# Partners of R182W versus wild-type GFP-WDR34 in human RPE1 cells

WDR34 (DYNC2I2) is an intermediate chain of dynein-2, the retrograde motor of the primary cilium, and its mutations cause skeletal ciliopathies such as Jeune asphyxiating thoracic dystrophy and short-rib polydactyly syndrome. RPE1 cells lacking WDR34 were made to stably express GFP-tagged WDR34 carrying the patient-derived R182W substitution or the wild-type protein. Proteins were crosslinked with DSP in cells and captured on anti-GFP beads to compare which dynein-2 subunits each version binds.

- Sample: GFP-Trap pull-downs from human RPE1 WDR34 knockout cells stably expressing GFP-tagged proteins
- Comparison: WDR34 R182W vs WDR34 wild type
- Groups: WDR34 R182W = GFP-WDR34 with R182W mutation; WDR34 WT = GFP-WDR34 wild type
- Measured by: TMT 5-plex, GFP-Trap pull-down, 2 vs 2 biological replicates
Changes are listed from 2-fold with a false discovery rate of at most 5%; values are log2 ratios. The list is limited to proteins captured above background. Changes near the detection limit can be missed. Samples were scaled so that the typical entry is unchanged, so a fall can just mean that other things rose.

Of 1747 proteins tested, none was higher and 2 lower in “WDR34 R182W” than in “WDR34 WT”.

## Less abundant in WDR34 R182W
Gene	Accession	Log2 ratio	Replicates agreeing
DYNLRB1	B1AKR6	-2.5	2/2
DYNLL2	Q96FJ2	-2.0	2/2

Two light chains, roadblock DYNLRB1 and LC8-type DYNLL2, are recovered less with the R182W mutant, which points to an effect on light-chain binding.